## Sus scrofa Coronin (CORO1B)

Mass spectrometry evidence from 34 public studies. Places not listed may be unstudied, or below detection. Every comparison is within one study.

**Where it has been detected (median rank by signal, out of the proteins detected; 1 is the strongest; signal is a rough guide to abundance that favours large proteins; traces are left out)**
- lung  rank 170 of 2800 (2 studies, 130 to 200)
- lung lower lobe  rank 280 of 3200 (1 study)
- pancreatic ductal organoids  rank 490 of 8300 (1 study)
- lung upper lobe  rank 290 of 2900 (1 study)
- kidney  rank 330 of 3300 (1 study)
- IPEC-J2 cells  rank 280 of 2000 (1 study)
- lung  rank 420 of 4200 (2 studies, 360 to 470)
- distal colon  rank 390 of 3200 (1 study)
- IPEC-J2 cells (Sus scrofa with Salmonella enterica)  rank 350 of 2100 (1 study)
- caudate nucleus  rank 650 of 5100 (1 study)
- ileum  rank 530 of 3300 (1 study)
- airway leukocytes  rank 470 of 2400 (1 study)
- liver  rank 610 of 3700 (2 studies, 490 to 730)
- pancreas  rank 810 of 6500 (2 studies, 740 to 870)
- cerebral cortex  rank 700 of 4600 (1 study)
- jejunum  rank 620 of 3500 (1 study)
- cecum  rank 650 of 3500 (1 study)
- stomach pylorus  rank 620 of 3000 (1 study)
- artery  rank 540 of 2100 (1 study)
- pituitary gland  rank 970 of 6400 (1 study)
- left ventricle  rank 890 of 5000 (1 study)
- right atrium  rank 930 of 5200 (1 study)
- right ventricle  rank 940 of 5000 (1 study)
- left atrium  rank 980 of 5200 (1 study)
- duodenum  rank 810 of 3500 (1 study)
- jejunum  rank 500 of 1300 (1 study)
- endometrium  rank 1000 of 5100 (1 study)
- skeletal muscle  rank 800 of 3000 (1 study)
- longissimus dorsi muscle  rank 1000 of 5100 (1 study)
- jejunum (Sus scrofa domesticus with Porcine epidemic diarrhea virus)  rank 530 of 1300 (1 study)
- proximal colon  rank 890 of 3500 (1 study)
- granulosa cells  rank 980 of 4300 (1 study)
- small intestine submucosa  rank 570 of 1300 (1 study)
- blood plasma  rank 550 of 1000 (1 study)
- stomach fundus  rank 870 of 2400 (1 study)
- anterior pituitary cells  rank 1400 of 6400 (1 study)
- breast  rank 900 of 2200 (1 study)
- peripheral blood mononuclear cells  rank 1100 of 2800 (1 study)
- glomerulus  rank 830 of 1400 (1 study)
- heart  rank 1200 of 2400 (1 study)
- heart left ventricle  rank 1800 of 3500 (1 study)

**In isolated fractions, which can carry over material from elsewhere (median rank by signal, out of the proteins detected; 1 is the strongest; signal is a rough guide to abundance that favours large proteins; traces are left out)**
- seminal plasma, extracellular vesicles  rank 300 of 1700 (3 studies, 170 to 430)
- kidney, cytosol  rank 350 of 1600 (1 study)
- artery, decellularized extracellular matrix  rank 550 of 2400 (1 study)
- gastric parietal cells, tubulovesicles  rank 580 of 2400 (1 study)
- gastric parietal cells, stimulation-associated vesicles  rank 650 of 2400 (1 study)

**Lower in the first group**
- 6 months vs 0 months old, large-body Lijiang pigs [longissimus dorsi muscle of large-body Lijiang pigs]: 1.5× (n=3)